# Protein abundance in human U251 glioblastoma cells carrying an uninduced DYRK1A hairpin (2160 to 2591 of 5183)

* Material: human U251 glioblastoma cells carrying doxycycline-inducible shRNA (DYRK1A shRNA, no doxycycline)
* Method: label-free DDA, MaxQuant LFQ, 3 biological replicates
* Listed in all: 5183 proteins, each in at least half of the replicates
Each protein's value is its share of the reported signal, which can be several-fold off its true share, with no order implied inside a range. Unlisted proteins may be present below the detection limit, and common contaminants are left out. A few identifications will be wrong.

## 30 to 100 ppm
gene	protein_name
AACS	Acetoacetyl-CoA synthetase
AAGAB	Alpha- and gamma-adaptin-binding protein p34
AARSD1	Alanyl-tRNA editing protein Aarsd1
ABCB6	ATP-binding cassette sub-family B member 6
ABCC1	Multidrug resistance-associated protein 1
ABCC3	ATP-binding cassette sub-family C member 3
ABI1	Abl interactor 1
ABRACL	Costars family protein ABRACL
ACOX3	Peroxisomal acyl-coenzyme A oxidase 3
ACP2	Lysosomal acid phosphatase
ACSF2	Medium-chain acyl-CoA ligase ACSF2, mitochondrial
ADISSP	Adipose-secreted signaling protein
ADNP	Activity-dependent neuroprotector homeobox protein
AFAP1	Actin filament-associated protein 1
AGO2	Protein argonaute-2
AGRN	Agrin
AHCTF1	Protein ELYS
AIDA	Axin interactor, dorsalization-associated protein
AKAP13	A-kinase anchor protein 13
AKT1	RAC-alpha serine/threonine-protein kinase
ALDH6A1	Methylmalonate-semialdehyde/malonate-semialdehyde dehydrogenase [acylating], mitochondrial
ANLN	Anillin
AP1S2	AP-1 complex subunit sigma-2
AP2S1	AP-2 complex subunit sigma
APLP2	Amyloid beta precursor like protein 2
APOL2	Apolipoprotein L2
ARFGAP1	ADP-ribosylation factor GTPase-activating protein 1
ARFGAP3	ADP-ribosylation factor GTPase-activating protein 3
ARHGAP35	Rho GTPase-activating protein 35
ARID1A	AT-rich interactive domain-containing protein 1A
ARMC1	Armadillo repeat-containing protein 1
ARMC6	Armadillo repeat-containing protein 6
ARPC1A	Actin-related protein 2/3 complex subunit 1A
ASAP1	Arf-GAP with SH3 domain, ANK repeat and PH domain-containing protein 1
ATG7	Ubiquitin-like modifier-activating enzyme ATG7
ATP11C	Phospholipid-transporting ATPase IG
ATP5F1D	ATP synthase F(1) complex subunit delta, mitochondrial
ATP6AP2	Renin receptor
ATP6V0A1	V-type proton ATPase 116 kDa subunit a 1
ATP6V1F	V-type proton ATPase subunit F
BCAP29	B-cell receptor-associated protein 29
BCCIP	BRCA2 and CDKN1A-interacting protein
BICD2	Protein bicaudal D homolog 2
BID	BH3-interacting domain death agonist
BIN1	Myc box-dependent-interacting protein 1
BOP1	Ribosome biogenesis protein BOP1
BRCC3	Lys-63-specific deubiquitinase BRCC36
BRK1	Protein BRICK1
BTAF1	TATA-binding protein-associated factor 172
C11orf68	UPF0696 protein C11orf68
CASP3	Caspase-3
CCDC22	Coiled-coil domain-containing protein 22
CCDC43	Coiled-coil domain-containing protein 43
CCDC50	Coiled-coil domain-containing protein 50
CCDC88A	Girdin
CCDC9	Coiled-coil domain containing 9
CCN1	CCN family member 1
CCZ1B/CCZ1	Vacuolar fusion protein CCZ1 homolog B
CD99L2	CD99 antigen-like protein 2
CDK12	Cyclin-dependent kinase 12
CDK6	Cyclin-dependent kinase 6
CEBPZ	CCAAT/enhancer-binding protein zeta
CEP170	Centrosomal protein of 170 kDa
CERS2	Ceramide synthase 2
CFAP20	Cilia- and flagella-associated protein 20
CHERP	Calcium homeostasis endoplasmic reticulum protein
CHMP1B	Charged multivesicular body protein 1b
CHMP4A	Charged multivesicular body protein 4A
CHP1	Calcineurin B homologous protein 1
CLASP2	CLIP-associating protein 2
CLPB	Mitochondrial disaggregase
CLPP	ATP-dependent Clp protease proteolytic subunit, mitochondrial
CLPTM1L	Lipid scramblase CLPTM1L
CMTR1	Cap-specific mRNA (nucleoside-2'-O-)-methyltransferase 1
CNPY3	Protein canopy homolog 3
CPSF2	Cleavage and polyadenylation specificity factor subunit 2
CPSF3	Cleavage and polyadenylation specificity factor subunit 3
CPT2	Carnitine O-palmitoyltransferase 2, mitochondrial
CRYBG1	Beta/gamma crystallin domain-containing protein 1
CSNK1A1	Casein kinase I isoform alpha
CSRP2	Cysteine and glycine-rich protein 2
CTNNBL1	Beta-catenin-like protein 1
CUL4A	Cullin-4A
DAP	Death-associated protein 1
DCTPP1	dCTP pyrophosphatase 1
DCUN1D1	DCN1-like protein 1
DENR	Density-regulated protein
DHCR7	7-dehydrocholesterol reductase
DHRS3	Short-chain dehydrogenase/reductase 3
DIP2B	Disco-interacting protein 2 homolog B
DIS3	Exosome complex exonuclease RRP44
DMXL2	DmX-like protein 2
DNAJB6	DnaJ homolog subfamily B member 6
DNAJC10	DnaJ homolog subfamily C member 10
DNAJC11	DnaJ homolog subfamily C member 11
DNAJC2	DnaJ homolog subfamily C member 2
DPM1	Dolichol-phosphate mannosyltransferase subunit 1
DR1	Protein Dr1
DRAP1	Dr1-associated corepressor
DYNC2H1	Cytoplasmic dynein 2 heavy chain 1
DYNLT3	Dynein light chain Tctex-type 3
ECD	Protein ecdysoneless homolog
EDIL3	EGF-like repeat and discoidin I-like domain-containing protein 3
EGLN1	Egl nine homolog 1
EIF2AK4	eIF-2-alpha kinase GCN2
EIF2B2	Translation initiation factor eIF2B subunit beta
EIF2B4	Translation initiation factor eIF2B subunit delta
EIF2B5	Translation initiation factor eIF2B subunit epsilon
EMC2	ER membrane protein complex subunit 2
EPS8	Epidermal growth factor receptor kinase substrate 8
ERAP2	Endoplasmic reticulum aminopeptidase 2
ERC1	ELKS/Rab6-interacting/CAST family member 1
ERCC6L	DNA excision repair protein ERCC-6-like
ERI3	ERI1 exoribonuclease 3
EXOC5	Exocyst complex component 5
EXOSC6	Exosome complex component MTR3
FAM91A1	Protein FAM91A1
FN1	Fibronectin
FOCAD	Focadhesin
FTSJ3	pre-rRNA 2'-O-ribose RNA methyltransferase FTSJ3
FUCA1	Tissue alpha-L-fucosidase
GALNS	N-acetylgalactosamine-6-sulfatase
GALNT7	N-acetylgalactosaminyltransferase 7
GBP5	Guanylate-binding protein 5
GEMIN4	Gem-associated protein 4
GET4	Golgi to ER traffic protein 4 homolog
GLUL	Glutamine synthetase
GNG12	Guanine nucleotide-binding protein G(I)/G(S)/G(O) subunit gamma-12
GOLM1	Golgi membrane protein 1
GPD1L	Glycerol-3-phosphate dehydrogenase 1-like protein
GPNMB	Transmembrane glycoprotein NMB
GPT2	Alanine aminotransferase 2
GPX8	Probable glutathione peroxidase 8
GRIPAP1	GRIP1-associated protein 1
GSTM1	Glutathione S-transferase Mu 1
GUK1	Guanylate kinase
H3BN98	40S ribosomal protein S15a
H6PD	GDH/6PGL endoplasmic bifunctional protein
HDAC2	Histone deacetylase 2
HDAC6	Protein deacetylase HDAC6
HEATR3	HEAT repeat-containing protein 3
HEXIM1	Protein HEXIM1
HGH1	Protein HGH1 homolog
HIBCH	3-hydroxyisobutyryl-CoA hydrolase, mitochondrial
HINT2	Adenosine 5'-monophosphoramidase HINT2
HMBS	Porphobilinogen deaminase
HNMT	Histamine N-methyltransferase
HOOK3	Protein Hook homolog 3
HS1BP3	HCLS1-binding protein 3
HSPA14	Heat shock 70 kDa protein 14
HSPBP1	Hsp70-binding protein 1
IDI1	Isopentenyl-diphosphate Delta-isomerase 1
IFIT5	Interferon-induced protein with tetratricopeptide repeats 5
IGSF3	Immunoglobulin superfamily member 3
IGSF8	Immunoglobulin superfamily member 8
IK	Protein Red
IKBKG	NF-kappa-B essential modulator
ILKAP	Integrin-linked kinase-associated serine/threonine phosphatase 2C
INPPL1	Phosphatidylinositol 3,4,5-trisphosphate 5-phosphatase 2
IPO11	Importin-11
IQGAP3	Ras GTPase-activating-like protein IQGAP3
ITGA5	Integrin alpha-5
ITPR1	Inositol 1,4,5-trisphosphate-gated calcium channel ITPR1
JAM3	Junctional adhesion molecule C
JPT2	Jupiter microtubule associated homolog 2
KDSR	3-ketodihydrosphingosine reductase
KIF13B	Kinesin-like protein KIF13B
KIF1C	Kinesin-like protein KIF1C
KIF2A	Kinesin-like protein KIF2A
KYAT3	Kynurenine--oxoglutarate transaminase 3
LAMB2	Laminin subunit beta-2
LAMTOR3	Ragulator complex protein LAMTOR3
LAS1L	Ribosomal biogenesis protein LAS1L
LGMN	Legumain
LIG3	DNA ligase 3
LRP1	Prolow-density lipoprotein receptor-related protein 1
LRRC40	Leucine-rich repeat-containing protein 40
LRRFIP2	Leucine-rich repeat flightless-interacting protein 2
LSM12	Protein LSM12
LSM14A	Protein LSM14 homolog A
LSM4	U6 snRNA-associated Sm-like protein LSm4
LUZP1	Leucine zipper protein 1
LYAR	Cell growth-regulating nucleolar protein
MAD2L1	Mitotic spindle assembly checkpoint protein MAD2A
MAP3K4	Mitogen-activated protein kinase kinase kinase 4
MAP7D1	MAP7 domain-containing protein 1
MAPK14	Mitogen-activated protein kinase 14
MAPRE2	Microtubule-associated protein RP/EB family member 2
MARCHF5	E3 ubiquitin-protein ligase MARCHF5
MARCKS	Myristoylated alanine-rich C-kinase substrate
MARK2	Serine/threonine-protein kinase MARK2
MECP2	Methyl-CpG-binding protein 2
MED23	Mediator of RNA polymerase II transcription subunit 23
MEMO1	Protein MEMO1
MFF	Mitochondrial fission factor
MIA3	Transport and Golgi organization protein 1 homolog
MID1	E3 ubiquitin-protein ligase Midline-1
MORF4L1	Mortality factor 4-like protein 1
MPST	3-mercaptopyruvate sulfurtransferase
MRPL11	Large ribosomal subunit protein uL11m
MRPL19	Large ribosomal subunit protein bL19m
MRPL3	Large ribosomal subunit protein uL3m
MRPL38	Large ribosomal subunit protein mL38
MRPL39	Large ribosomal subunit protein mL39
MRPL4	Large ribosomal subunit protein uL4m
MRPL44	Large ribosomal subunit protein mL44
MRPL45	Large ribosomal subunit protein mL45
MRPL47	Large ribosomal subunit protein uL29m
MRPS22	Small ribosomal subunit protein mS22
MRPS23	Small ribosomal subunit protein mS23
MRPS27	Small ribosomal subunit protein mS27
MRPS30	Large ribosomal subunit protein mL65
MRPS7	Small ribosomal subunit protein uS7m
MTCH1	Mitochondrial carrier homolog 1
MTX2	Metaxin-2
MYO9B	Unconventional myosin-IXb
NAGA	Alpha-N-acetylgalactosaminidase
NCDN	Neurochondrin
NDE1	Nuclear distribution protein nudE homolog 1
NDUFAB1	Acyl carrier protein, mitochondrial
NDUFB11	NADH dehydrogenase [ubiquinone] 1 beta subcomplex subunit 11, mitochondrial
NDUFB4	NADH dehydrogenase [ubiquinone] 1 beta subcomplex subunit 4
NDUFB9	NADH dehydrogenase [ubiquinone] 1 beta subcomplex subunit 9
NDUFS6	NADH dehydrogenase [ubiquinone] iron-sulfur protein 6, mitochondrial
NDUFS8	NADH dehydrogenase [ubiquinone] iron-sulfur protein 8, mitochondrial
NDUFV2	NADH dehydrogenase [ubiquinone] flavoprotein 2, mitochondrial
NDUFV3	NADH dehydrogenase [ubiquinone] flavoprotein 3, mitochondrial
NECAP2	Adaptin ear-binding coat-associated protein 2
NECTIN2	Nectin-2
NEDD4	E3 ubiquitin-protein ligase NEDD4
NEDD8-MDP1	Magnesium-dependent phosphatase 1
NEFL	Neurofilament light polypeptide
NEK9	Serine/threonine-protein kinase Nek9
NFIC	Nuclear factor 1 C-type
NIF3L1	NIF3-like protein 1
NIPSNAP1	Protein NipSnap homolog 1
NOC3L	Nucleolar complex protein 3 homolog
NPC1	NPC intracellular cholesterol transporter 1
NPM3	Nucleoplasmin-3
NQO2	Ribosyldihydronicotinamide dehydrogenase [quinone]
NT5C	5'(3')-deoxyribonucleotidase, cytosolic type
NUDT1	Oxidized purine nucleoside triphosphate hydrolase
NUDT2	Bis(5'-nucleosyl)-tetraphosphatase [asymmetrical]
OCRL	Inositol polyphosphate 5-phosphatase OCRL
OGFR	Opioid growth factor receptor
OSBPL3	Oxysterol-binding protein-related protein 3
OTUD6B	Deubiquitinase OTUD6B
PAAF1	Proteasomal ATPase-associated factor 1
PACS1	Phosphofurin acidic cluster sorting protein 1
PALM2AKAP2	PALM2-AKAP2 fusion protein
PANK4	4'-phosphopantetheine phosphatase
PCNP	PEST proteolytic signal-containing nuclear protein
PDHX	Pyruvate dehydrogenase protein X component, mitochondrial
PDXDC1	Pyridoxal-dependent decarboxylase domain-containing protein 1
PEF1	Peflin
PES1	Pescadillo homolog
PEX19/DCAF8	Peroxisomal biogenesis factor 19
PFDN4	Prefoldin subunit 4
PGP	Glycerol-3-phosphate phosphatase
PHKB	Phosphorylase b kinase regulatory subunit beta
PHLDB1	Pleckstrin homology-like domain family B member 1
PIGK	GPI-anchor transamidase
PIN4	Peptidyl-prolyl cis-trans isomerase NIMA-interacting 4
PIP4K2B	Phosphatidylinositol 5-phosphate 4-kinase type-2 beta
PITHD1	PITH domain-containing protein 1
PLA2G15	Lysosomal phospholipase A and acyltransferase
PLCB1	1-phosphatidylinositol 4,5-bisphosphate phosphodiesterase beta-1
PLS1	Plastin-1
PM20D2	Xaa-Arg dipeptidase
PNPLA6	Patatin-like phospholipase domain-containing protein 6
POFUT2	GDP-fucose protein O-fucosyltransferase 2
POLR1C	DNA-directed RNA polymerases I and III subunit RPAC1
POLR2C	DNA-directed RNA polymerase II subunit RPB3
POLR2E	DNA-directed RNA polymerases I, II, and III subunit RPABC1
PPFIA1	Liprin-alpha-1
PPIF	Peptidyl-prolyl cis-trans isomerase F, mitochondrial
PPIG	Peptidyl-prolyl cis-trans isomerase G
PPIL1	Peptidyl-prolyl cis-trans isomerase-like 1
PPIL4	Peptidyl-prolyl cis-trans isomerase-like 4
PPM1F	Protein phosphatase 1F
PPP3CB	Serine/threonine-protein phosphatase 2B catalytic subunit beta isoform
PPP4C	Serine/threonine-protein phosphatase 4 catalytic subunit
PPP6R1	Serine/threonine-protein phosphatase 6 regulatory subunit 1
PRC1	Protein regulator of cytokinesis 1
PREB	Guanine nucleotide-exchange factor SEC12
PRKRA	Interferon-inducible double-stranded RNA-dependent protein kinase activator A
PRPSAP1	Phosphoribosyl pyrophosphate synthase-associated protein 1
PRRC1	Protein PRRC1
PSD3	PH and SEC7 domain-containing protein 3
PSME4	Proteasome activator complex subunit 4
PSMG1	Proteasome assembly chaperone 1
PSMG2	Proteasome assembly chaperone 2
PTCD3	Small ribosomal subunit protein mS39
PTGES2	Prostaglandin E synthase 2
PTPRZ1	Receptor-type tyrosine-protein phosphatase zeta
PTRH2	Peptidyl-tRNA hydrolase 2, mitochondrial
PUM1	Pumilio homolog 1
PURA	Transcriptional activator protein Pur-alpha
PUS7	Pseudouridylate synthase 7 homolog
PYCR1	Pyrroline-5-carboxylate reductase 1, mitochondrial
RAB11B	Ras-related protein Rab-11B
RAB31	Ras-related protein Rab-31
RAB35	Ras-related protein Rab-35
RABEP1	Rab GTPase-binding effector protein 1
RABGGTA	Geranylgeranyl transferase type-2 subunit alpha
RABL6	Rab-like protein 6
RAI1	Retinoic acid-induced protein 1
RALA	Ras-related protein Ral-A
RBM10	RNA-binding protein 10
RDH10	Retinol dehydrogenase 10
RDH11	Retinol dehydrogenase 11
RETSAT	All-trans-retinol 13,14-reductase
REXO2	Oligoribonuclease, mitochondrial
RFC3	Replication factor C subunit 3
RHOT1	Mitochondrial Rho GTPase 1
RIF1	Telomere-associated protein RIF1
RIPK1	Receptor-interacting serine/threonine-protein kinase 1
RMDN1	Regulator of microtubule dynamics protein 1
RMDN3	Regulator of microtubule dynamics protein 3
RNASET2	Ribonuclease T2
RNF20	E3 ubiquitin-protein ligase BRE1A
RNPS1	RNA-binding protein with serine-rich domain 1
RPAP3	RNA polymerase II-associated protein 3
RRAS2	Ras-related protein R-Ras2
RTF1	RNA polymerase-associated protein RTF1 homolog
S100B	Protein S100-B
SAFB2	Scaffold attachment factor B2
SAMD9	Sterile alpha motif domain-containing protein 9
SAP18	Histone deacetylase complex subunit SAP18
SAR1B	Small COPII coat GTPase SAR1B
SCAMP4	Secretory carrier-associated membrane protein 4
SCFD1	Sec1 family domain-containing protein 1
SCRN3	Secernin-3
SDC1	Syndecan-1
SDF2L1	Stromal cell-derived factor 2-like protein 1
SEC11A	Signal peptidase complex catalytic subunit SEC11A
SEC14L2	SEC14-like protein 2
SEC24B	Protein transport protein Sec24B
SEPHS1	Selenide, water dikinase 1
SERINC5	Serine incorporator 5
SF3A2	Splicing factor 3A subunit 2
SF3B6	Splicing factor 3B subunit 6
SHC1	SHC-transforming protein 1
SHPK	Sedoheptulokinase
SLC6A6	Sodium- and chloride-dependent taurine transporter
SMARCA1	SWI/SNF-related matrix-associated actin-dependent regulator of chromatin subfamily A member 1
SNAP23	Synaptosomal-associated protein 23
SNRPB2	U2 small nuclear ribonucleoprotein B''
SNRPC	U1 small nuclear ribonucleoprotein C
SNW1	SNW domain-containing protein 1
SNX27	Sorting nexin-27
SOX2	Transcription factor SOX-2
SPART	Spartin
SPCS3	Signal peptidase complex subunit 3
SRSF5	Serine/arginine-rich splicing factor 5
SSR3	Translocon-associated protein subunit gamma
STIM1	Stromal interaction molecule 1
STRN3	Striatin-3
STUB1	E3 ubiquitin-protein ligase CHIP
STX5	Syntaxin-5
STXBP3	Syntaxin-binding protein 3
SUN1	SUN domain-containing protein 1
SYMPK	Symplekin
SYNE1	Nesprin-1
SYNE2	Nesprin-2
TAB2	TGF-beta-activated kinase 1 and MAP3K7-binding protein 2
TACC1	Transforming acidic coiled-coil-containing protein 1
TAP2	Antigen peptide transporter 2
TATDN1	Deoxyribonuclease TATDN1
TBC1D13	TBC1 domain family member 13
TBL3	Transducin beta-like protein 3
TBRG4	FAST kinase domain-containing protein 4
TGM2	Protein-glutamine gamma-glutamyltransferase 2
THOC1	THO complex subunit 1
THUMPD1	THUMP domain-containing protein 1
TIMM8B	Mitochondrial import inner membrane translocase subunit Tim8 B
TK1	Thymidine kinase, cytosolic
TKFC	Triokinase/FMN cyclase
TLE3	Transducin-like enhancer protein 3
TM9SF4	Transmembrane 9 superfamily member 4
TMED4	Transmembrane emp24 domain-containing protein 4
TMEM109	Voltage-gated monoatomic cation channel TMEM109
TMEM205	Transmembrane protein 205
TMEM214	Transmembrane protein 214
TOLLIP	Toll-interacting protein
TOMM20	Mitochondrial import receptor subunit TOM20 homolog
TOMM22	Mitochondrial import receptor subunit TOM22 homolog
TOMM7	Mitochondrial import receptor subunit TOM7 homolog
TOR1A	Torsin-1A
TRAPPC3	Trafficking protein particle complex subunit 3
TRIM16	Tripartite motif-containing protein 16
TRMT10C	tRNA methyltransferase 10 homolog C
TRMT6	tRNA (adenine(58)-N(1))-methyltransferase non-catalytic subunit TRM6
TSFM	Elongation factor Ts, mitochondrial
TSG101	Tumor susceptibility gene 101 protein
TSR1	Pre-rRNA-processing protein TSR1 homolog
TTC9C	Tetratricopeptide repeat protein 9C
TXNDC9	Thioredoxin domain-containing protein 9
UBA7	Ubiquitin-like modifier-activating enzyme 7
UBE2V2	Ubiquitin-conjugating enzyme E2 variant 2
UBE3A	Ubiquitin-protein ligase E3A
UBE4A	Ubiquitin conjugation factor E4 A
UBL5	Ubiquitin-like protein 5
UBLCP1	Ubiquitin-like domain-containing CTD phosphatase 1
UBR5	E3 ubiquitin-protein ligase UBR5
UBXN7	UBX domain-containing protein 7
UFM1	Ubiquitin-fold modifier 1
UQCRH/UQCRHL	Cytochrome b-c1 complex subunit 6, mitochondrial
USP8	Ubiquitin carboxyl-terminal hydrolase 8
VAMP7	Vesicle-associated membrane protein 7
VAV2	Guanine nucleotide exchange factor VAV2
VMP1	Vacuole membrane protein 1
VPS26B	Vacuolar protein sorting-associated protein 26B
VPS51	Vacuolar protein sorting-associated protein 51 homolog
VPS52	Vacuolar protein sorting-associated protein 52 homolog
VSNL1	Visinin-like protein 1
WDFY1	WD repeat and FYVE domain-containing protein 1
WDR12	Ribosome biogenesis protein WDR12
WDR26	WD repeat-containing protein 26
WDR3	WD repeat-containing protein 3
WDR36	WD repeat-containing protein 36
WDR43	WD repeat-containing protein 43
WDR5	WD repeat-containing protein 5
WDR77	Methylosome protein WDR77
WDR81	WD repeat-containing protein 81
WFS1	Wolframin
XRCC1	DNA repair protein XRCC1
YBX3	Y-box-binding protein 3
YTHDC2	3'-5' RNA helicase YTHDC2
YTHDF2	YTH domain-containing family protein 2
ZNRD2	Protein ZNRD2
ZZEF1	Zinc finger ZZ-type and EF-hand domain-containing protein 1